Lypd4 Ly6/PLAUR domain-containing protein 4 in Mus musculus

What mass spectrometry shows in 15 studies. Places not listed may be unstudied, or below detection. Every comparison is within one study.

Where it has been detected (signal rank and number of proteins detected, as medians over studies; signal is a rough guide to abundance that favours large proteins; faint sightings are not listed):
sperm [rank 210 of 4200 (3 studies, 92 to 540)]
testis [rank 540 of 4400 (9 studies, middle half 420 to 1000)]
round spermatids [rank 2400 of 6100 (2 studies, 1500 to 3400)]

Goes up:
round spermatids vs late diplotene spermatocytes, in sorted male germ cells from mouse testis: 2.3-fold (n=3)
zygotene vs leptotene spermatocytes, in sorted male germ cells from mouse testis: 3.7-fold (n=3)
early pachytene vs zygotene spermatocytes, in sorted male germ cells from mouse testis: 1.5-fold (n=3)

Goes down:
human aromatase overexpression (AROM+) vs wild type, in testis of 11-month-old male mice: 2.8-fold (n=3)
Mov10l1 conditional knockout vs littermate control, in testes of adult mice: 9.2-fold (n=5)
NHWD870 (4 mg/kg, 3 weeks) vs untreated, in testis of six-week-old male C57 mice: 1.6-fold (n=3)